**Mus musculus Aqp1 Aquaporin-1 [Q02013]**

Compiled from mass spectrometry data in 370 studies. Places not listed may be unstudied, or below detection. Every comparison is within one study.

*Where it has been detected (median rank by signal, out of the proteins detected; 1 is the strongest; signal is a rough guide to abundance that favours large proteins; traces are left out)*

• liver-recruited macrophages	no. 63 of 4600 (1 study)
• thoracic aorta	no. 240 of 7900 (1 study)
• kidney tubules	no. 270 of 6100 (2 studies, 240 to 290)
• kidney glomerulus	no. 330 of 8800 (1 study)
• liver endothelial cells	no. 250 of 4100 (1 study)
• adipose tissue	no. 320 of 6500 (1 study)
• calvaria	no. 270 of 4600 (1 study)
• bone marrow	no. 210 of 2500 (3 studies, 89 to 470)
• femur	no. 370 of 6200 (1 study)
• forearm bone	no. 400 of 6400 (1 study)
• cornea	no. 160 of 1000 (2 studies, 77 to 250)
• visceral adipose tissue	no. 410 of 6300 (2 studies, 300 to 520)
• pelvis	no. 410 of 6100 (1 study)
• left ventricle	no. 420 of 4700 (4 studies, 210 to 710)
• tenocytes	no. 500 of 6200 (1 study)
• gonadal white adipocytes	no. 560 of 7600 (1 study)
• kidney	no. 480 of 4800 (26 studies, middle half 290 to 1000)
• subcutaneous adipose tissue	no. 550 of 6200 (2 studies, 260 to 830)
• skin	no. 500 of 5100 (2 studies, 430 to 570)
• subcutaneous white adipose tissue	no. 620 of 6900 (2 studies, 470 to 760)
• tibialis anterior muscle	no. 330 of 2000 (3 studies, 280 to 1200)
• sciatic nerve	no. 620 of 6700 (4 studies, 480 to 1400)
• epididymal white adipose tissue	no. 600 of 6200 (3 studies, 290 to 900)
• GT1-7 cells	no. 470 of 3700 (1 study)
• paw skin	no. 640 of 6900 (2 studies, 440 to 840)
• spleen	no. 720 of 7800 (8 studies, middle half 300 to 1300)
• right ventricle	no. 580 of 4800 (4 studies, 200 to 3500)
• lung	no. 640 of 5000 (20 studies, middle half 160 to 1300)
• brain endothelial cells	no. 590 of 4300 (5 studies, 210 to 1600)
• soleus muscle	no. 660 of 4500 (6 studies, 340 to 2000)
• skeletal muscle fibers	no. 390 of 1500 (3 studies, 250 to 550)
• gastrocnemius muscle	no. 600 of 3400 (5 studies, 280 to 2000)
• brown adipose tissue	no. 720 of 4300 (11 studies, middle half 350 to 990)
• reticulocytes	no. 490 of 2000 (1 study)
• lung tumor	no. 840 of 5500 (1 study)
• splenic red pulp macrophages	no. 930 of 6400 (1 study)
• dorsal root ganglion	no. 1000 of 7900 (3 studies, 920 to 3700)
• triceps brachii muscle	no. 530 of 2000 (1 study)
• blood myeloid cells	no. 940 of 6000 (1 study)
• glomerulus	no. 780 of 4100 (4 studies, 480 to 3000)
• liver sinusoidal endothelial cells	no. 990 of 6500 (1 study)
• aorta	no. 670 of 2800 (6 studies, 410 to 1000)
• Pfa1 cells	no. 860 of 4100 (1 study)
• rod photoreceptors	no. 440 of 1100 (1 study)
• heart	no. 870 of 3800 (28 studies, middle half 520 to 1200)
• intestine	no. 1300 of 7600 (3 studies, 1100 to 3100)
• periodontal ligament	no. 320 of 460 (1 study)
• blood plasma	no. 460 of 960 (3 studies, 410 to 910)
• EpH4 cells	no. 670 of 1800 (1 study)
• urine	no. 400 of 640 (3 studies, 180 to 450)
• aortic root	no. 790 of 2400 (1 study)
• glomerular endothelial cells	no. 1000 of 4000 (1 study)
• prostate	no. 910 of 3100 (2 studies, 760 to 1100)
• superior mesenteric artery	no. 810 of 2400 (1 study)
• heart infarct border zone	no. 890 of 2900 (1 study)
• ear dermis	no. 740 of 2000 (1 study)
• skeletal muscle	no. 950 of 3000 (14 studies, middle half 400 to 1300)
• heart left ventricle	no. 830 of 2200 (5 studies, 630 to 2300)
• hepatocytes	no. 1200 of 4900 (4 studies, 740 to 4400)
• kidney (Mus musculus with Mouse kidney parvovirus)	no. 820 of 2100 (1 study)
• lineage-negative bone marrow cells	no. 1100 of 4000 (1 study)
• microglia	no. 1500 of 7000 (3 studies, 740 to 1700)
• ascites	no. 710 of 1500 (2 studies, 590 to 830)
• blood basophils	no. 1200 of 3700 (1 study)
• TtT/GF cells	no. 840 of 2000 (1 study)
• liver	no. 1400 of 5100 (75 studies, middle half 900 to 2100)
• podocytes	no. 1200 of 3500 (1 study)
• retina	no. 1200 of 3400 (12 studies, middle half 660 to 1600)
• back skin	no. 1200 of 3600 (1 study)
• pancreas	no. 1700 of 7400 (2 studies, 1600 to 1900)
• neural retina	no. 1600 of 6200 (2 studies, 1100 to 2100)
• NIH-3T3 cells	no. 1500 of 5300 (6 studies, 550 to 3800)
• preCFU-E bone marrow progenitors	no. 1400 of 4400 (1 study)
• ileum	no. 1700 of 6100 (1 study)
• trachea	no. 790 of 1300 (1 study)
• mesangial cells	no. 1300 of 3500 (1 study)
• forebrain	no. 2000 of 7600 (1 study)
• jejunum	no. 1700 of 5400 (3 studies, 960 to 3600)
• forepaw	no. 1400 of 3500 (1 study)
• cardiomyocytes	no. 1500 of 3900 (2 studies, 640 to 2300)
• back skin dermis	no. 1000 of 1900 (1 study)
• cardiac endothelial cells	no. 1100 of 2100 (1 study)
• right atrium	no. 1800 of 5500 (2 studies, 260 to 3400)
• C2C12 myotubes	no. 1200 of 2400 (1 study)
• left atrium	no. 1800 of 5300 (2 studies, 240 to 3400)
• quadriceps muscle	no. 1400 of 3100 (3 studies, 990 to 1900)
• stomach	no. 2300 of 8000 (2 studies)
• neuroblastoma tumor	no. 2300 of 8200 (2 studies, 1500 to 3200)
• primary myoblasts	no. 1700 of 4100 (1 study)
• LSK hematopoietic stem and progenitor cells	no. 1000 of 1500 (1 study)
• thymus	no. 2300 of 7900 (2 studies, 1200 to 3400)
• calvarial osteoblasts	no. 1900 of 4800 (1 study)
• small intestine epithelium	no. 1800 of 4200 (2 studies, 1400 to 2200)
• ovary	no. 2300 of 6900 (2 studies, 2100 to 2500)
• mammary xenograft tumor (Homo sapiens with Mus musculus)	no. 2500 of 8100 (1 study)
• intestinal organoids	no. 2100 of 5300 (2 studies, 1900 to 2200)
• preMegE bone marrow progenitors	no. 1900 of 4200 (1 study)
• pancreatic cancer organoids	no. 2100 of 5100 (1 study)
• embryonic fibroblasts	no. 2400 of 6500 (14 studies, middle half 1300 to 3500)
• C2C12 cells	no. 2400 of 6100 (2 studies, 1700 to 3000)
• proximal colon	no. 2400 of 5900 (1 study)
• hematopoietic progenitor cells	no. 2500 of 6600 (1 study)
• diaphragm	no. 2500 of 6100 (1 study)
• synovial fluid cells	no. 1800 of 3100 (1 study)
• cardiac outflow tract	no. 2600 of 6200 (1 study)
• Pfa1 embryonic fibroblasts	no. 1800 of 2800 (1 study)
• bEnd.3 cells	no. 2600 of 5300 (2 studies, 2300 to 2800)
• preosteoclasts	no. 2700 of 5600 (1 study)
• distal colon	no. 2800 of 6000 (1 study)
• small intestine	no. 3100 of 6900 (1 study)
• colon	no. 2600 of 4800 (7 studies, 960 to 5800)
• colon epithelial cells	no. 2800 of 4700 (1 study)
• sperm	no. 2900 of 4600 (2 studies, 2500 to 3300)
• hippocampus	no. 3500 of 6700 (6 studies, 1500 to 4800)
• cortical astrocytes	no. 3600 of 6500 (1 study)
• intestinal epithelial cells	no. 3900 of 7300 (1 study)
• Paneth cells	no. 3100 of 4600 (1 study)
• pericytes	no. 3300 of 5000 (1 study)
• brain	no. 4000 of 7500 (7 studies, 2300 to 6400)
• Paneth cells (Mus musculus with Salmonella enterica)	no. 3200 of 4600 (1 study)
• cultured microglia	no. 3900 of 7000 (1 study)
• hypothalamus	no. 3900 of 6600 (2 studies, 3700 to 4100)
• peritoneal macrophages	no. 4000 of 6800 (1 study)
• fibroblasts	no. 4600 of 7900 (1 study)
• cerebellum	no. 4000 of 6000 (1 study)
• pancreatic cancer cells	no. 4400 of 7100 (1 study)
• embryo head	no. 5000 of 7400 (1 study)
• testis	no. 5500 of 8500 (2 studies, 5400 to 5700)
• hippocampal graft (Homo sapiens with Mus musculus)	no. 5300 of 7600 (1 study)

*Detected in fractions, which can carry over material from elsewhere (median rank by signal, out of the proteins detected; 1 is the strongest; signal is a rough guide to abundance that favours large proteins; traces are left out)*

• blood serum, extracellular vesicles (Mus musculus with Leishmania infantum)	no. 17 of 280 (1 study)
• lung, nuclear extract	no. 220 of 7400 (1 study)
• lung, integral membranes	no. 130 of 2200 (1 study)
• tail tendon, soluble fraction	no. 160 of 2600 (1 study)
• tail tendon, high salt/SDS extract	no. 110 of 1100 (1 study)
• spleen, integral membranes	no. 200 of 2200 (1 study)
• kidney, integral membranes	no. 230 of 1700 (1 study)
• HCA1 hepatocellular carcinoma cells, extracellular vesicles	no. 140 of 560 (1 study)
• skeletal muscle, insoluble fraction	no. 260 of 1800 (1 study)
• heart, integral membranes	no. 210 of 1100 (1 study)
• lung, insoluble fraction	no. 350 of 2000 (1 study)
• bone marrow, membranes	no. 760 of 8900 (1 study)
• sciatic nerve, myelin	no. 260 of 1000 (1 study)
• heart, mitochondria	no. 340 of 1700 (2 studies, 310 to 360)
• retina, membranes	no. 540 of 4200 (1 study)
• blood plasma, extracellular vesicles	no. 300 of 1200 (2 studies, 140 to 460)
• MC3T3-E1 cells, matrix vesicles	no. 370 of 1600 (1 study)
• kidney, nuclear extract	no. 800 of 7200 (1 study)
• skeletal muscle, soluble fraction	no. 640 of 3100 (1 study)
• kidney, extracted fraction	no. 570 of 2300 (1 study)
• lung, extracellular vesicles	no. 640 of 2600 (1 study)
• liver, membranes	no. 740 of 3500 (1 study)
• heart, membranes	no. 700 of 2700 (1 study)
• retina photoreceptor segments, photoreceptor segments	no. 750 of 3000 (1 study)
• C2C12 cells, nucleus	no. 1100 of 5800 (1 study)
• brown adipose tissue, mitochondria	no. 970 of 4300 (1 study)
• gonadal white adipocytes, culture medium	no. 1300 of 6900 (1 study)
• liver, nuclear extract	no. 1500 of 6500 (1 study)
• bone marrow, cytoplasm	no. 2000 of 8000 (1 study)
• hippocampus, cytosol	no. 2100 of 7800 (1 study)
• brain microvessels, microvascular fragments	no. 2400 of 9100 (1 study)

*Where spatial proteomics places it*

• plasma membrane	liver

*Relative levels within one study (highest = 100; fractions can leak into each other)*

• kidney 100, liver 28, brain 17
• kidney 100, lung 37
• microglia 100, cultured microglia 14
• hippocampus 100, cerebellum 73, cerebral cortex 44
• kidney 100, liver 30, brain 6
• sciatic nerve 100, paw skin 70, dorsal root ganglion 68, dorsal spinal cord 49
• fractions of 4T1 cells: small extracellular vesicles 100, motile vesicles 34, blebbisomes 27, 2800 g pellet 13, down to large extracellular vesicles 11

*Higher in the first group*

• Compound 27 Elovl1 inhibitor (5 days) vs vehicle — cytoplasmic fraction of bone marrow cells from INR leukemic mice co-cultured with bone marrow endothelial cells — 2x (n=3)
• Compound 27 Elovl1 inhibitor (7 days) vs vehicle — membrane fraction of bone marrow cells from INR leukemic mice co-cultured with bone marrow endothelial cells — 1.5x (n=3)
• Beng50 vs untreated, wild-type cells — cultured mouse cells with wild-type ZNG1 — 3.4x (n=4)
• CYLD-deficient vs wild-type, day 3 of reprogramming — mouse embryonic fibroblasts and early iPSC colonies during reprogramming with Yamanaka factors — 1.9x (n=3)
• 4 weeks vs 1 week of age — kidney of C57BL/6J mice — 3.3x (n=10)
• Slc6a6 (TauT) knockout vs wild type — Lin-negative leukemia stem cells sorted from spleens of leukemic mice — 2.6x (n=5)
• dietary restriction vs ad libitum feeding — small intestinal crypts of young mice — 1.7x (n=4)

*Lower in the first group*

• low-quality vs standard-quality feeder layer, medium at 6 h — conditioned medium of lethally irradiated mouse 3T3-J2 fibroblast feeder cells — 7.7x (n=3)
• low-quality vs standard-quality feeder layer, medium at 16 h — conditioned medium of lethally irradiated mouse 3T3-J2 fibroblast feeder cells — 2.8x (n=3)
• obese vs lean mice, ultracentrifugation-isolated AdEVs — adipocyte-derived extracellular vesicles from epididymal white adipose tissue of male C57BL/6J mice, isolated by ultracentrifugation — 1.7x (n=4)
• 4 weeks vs 1 week of age — brain of C57BL/6J mice — 2.2x (n=9)
• Igf2 GGCT motif deletion vs wild type — C2C12 mouse myoblast cell lysates — 3x
• interferon gamma vs untreated — cultured Kras-driven mouse cancer cells (PMXS vector control line) — 1.4x (n=3)
• 8 weeks high-fat diet vs 8 weeks regular chow — epididymal visceral white adipose tissue of mice — 2.5x (n=5)
• 4 weeks high-fat diet then 4 weeks chow vs 8 weeks regular chow — epididymal visceral white adipose tissue of mice — 3x (n=5)
• medium from Atg7 knockout adipocytes vs medium from wild type adipocytes, both on high-fat diet — medium conditioned for 24 h by gonadal white adipose tissue adipocytes from high-fat-diet-fed mice — 4.2x (n=4)
• heterozygous Chchd10 mutant knock-in vs wild type — heart tissue of mice — 2.3x (n=4)
• AAV wild-type Rbm20 vs PBS, in wild-type mice — hearts of mice — 1.5x (n=4)
• differentiated enterocyte-like state (Wnt inhibition with IWP-2) vs crypt-like state (Wnt stimulation with CHIR99021) — mini-gut organoids grown from mouse Lgr5+ intestinal stem cells in Matrigel — 2.3x (n=3)
• differentiated (Wnt inhibition, IWP-2) vs crypt-like (Wnt stimulation, CHIR99021) — mini-gut organoids grown in Matrigel from mouse Lgr5+ intestinal stem cells — 2.3x (n=3)
• unilateral ureteral obstruction vs sham operation — kidney of adult mice — 4.2x (n=5)
• liver-specific Uox knockout vs control — kidney of mice with hepatocyte-specific Uox deletion and control mice — 1.6x (n=6)
• high-fat diet, L-NAME and chronic hypoxia vs standard chow diet — left ventricle of adult mice — 1.8x (n=5)
• hepatocyte Tsc1 knockout with RagA GTP vs wild type — livers of adult female mice after 24 h fasting — 2.4x (n=4)
• advanced NASH (fibrotic) vs normal — liver of mice — 1.5x (n=8)
• bleomycin vs saline, in Vcan heterozygous mice — lung tissue of mice — 2.9x (n=3)
• valinomycin vs vehicle — mouse NIH-3T3 fibroblasts — 1.9x (n=3)
• valinomycin with oleic acid vs valinomycin alone — mouse NIH-3T3 fibroblasts — quantified only in Valinomycin (n=3)
• siRNA knockdown vs negative control siRNA — cultured NG2-positive pericytes from mouse skin — 1.9x (n=3)
• 24 h 2D culture of primary hepatocytes vs whole liver — primary hepatocytes isolated from liver of adult male C57BL/6NTac mice and 2D-cultured vs liver of adult male C57BL/6NTac mice — quantified only in Liver (n=8)
• AdipoR1 knockout vs wild type — neural retina of mice — quantified only in WT retina (n=6)
• Pkp2 conditional knockout vs control — right ventricle of mice — 1.4x (n=5)
• high-fat diet, L-NAME and chronic hypoxia vs standard chow diet — right ventricle of adult mice — 1.9x (n=4)
• chronic hypoxia vs standard chow diet (normoxia) — right ventricle of adult mice — 1.9x (n=4)
• anti-IL-17RA antibody vs vehicle gel, both with imiquimod — back skin of adult mice — 1.5x (n=6)
• 4 weeks vs 1 week of age — spleen of C57BL/6J mice — 2.2x (n=10)
• 8 weeks vs 4 weeks of age — spleen of C57BL/6J mice — 1.6x (n=10)

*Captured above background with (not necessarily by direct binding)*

• FZD4-BioID pull-down vs GFP-BioID pull-down — streptavidin pull-downs of V5-FZD4-BioID from mouse bEnd.3 brain endothelial cells vs streptavidin pull-downs of GFP-BioID from mouse bEnd.3 brain endothelial cells — quantified only in FZD4 bait (n=2)
• Caveolin1 pull-down vs IgG control — anti-Caveolin1 pull-downs from mouse cardiomyocyte cell culture vs anti-IgG pull-downs from mouse cardiomyocyte cell culture — 19x (n=6)
• Advillin-Cre TurboID vs Cre-negative control, both given biotin water — streptavidin pull-downs from L3-L5 dorsal root ganglia of adult mice fed biotin water — quantified only in TurboID neurons (n=8)
• PROX1 pull-down vs IgG control, with benzonase — benzonase-treated chromatin immunoprecipitates from formaldehyde-crosslinked liver of C57BL/6N mice — 2.4x (n=4)

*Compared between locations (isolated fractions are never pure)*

• MoVes vs small EVs — extracellular vesicles from mouse 4T1 breast cancer cells — 2.6x lower (n=3)
• MoVes vs large EVs — extracellular vesicles from mouse 4T1 breast cancer cells — 2.5x higher (n=3)
• brain capillary fraction vs whole brain lysate — Mus musculus — 2.4x higher (n=4)
• isolated brain endothelial cells vs full brain tissue — Mus musculus — quantified only in Brain endothelial cells (n=4)
• kidney vs brain — Mus musculus — 5.9x higher (n=2)
• kidney vs brain — Mus musculus — 15x higher (n=2)
• kidney vs liver, ZT4 — Mus musculus nuclear extract — 2.4x higher (n=3)
• kidney vs liver, ZT10 — Mus musculus nuclear extract — 4.9x higher (n=3)
• Lgr5-high cells vs Lgr5-low cells — Mus musculus — 2x higher (n=12)
• liver vs brain — Mus musculus — 1.7x higher (n=2)
• liver vs brain — Mus musculus — 4.6x higher (n=2)
• lung vs kidney — Mus musculus — 2.9x lower (n=3)
• lung vs liver — Mus musculus membranes — 22x higher (n=3)
• lung vs liver, ZT7 — Mus musculus nuclear extract — 3.7x higher (n=3)
• lung vs liver, ZT10 — Mus musculus nuclear extract — 3.6x higher (n=3)
• outer nuclear layer vs photoreceptor segments, in control mice — Mus musculus — 2.6x lower (n=6)
• type IIx vs type I fibers — myosin-heavy-chain-immunolabeled, laser-microdissected skeletal muscle fibers from soleus and tibialis anterior of wild-type mice — 1.6x higher (n=13)

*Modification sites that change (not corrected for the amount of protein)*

• S262 phosphorylation (Q02013): BVD-523 vs no inhibitor, wild-type Erk1, day 3 — mouse NIH3T3 cell clones stably expressing human Erk1 — 2.1x lower (n=3)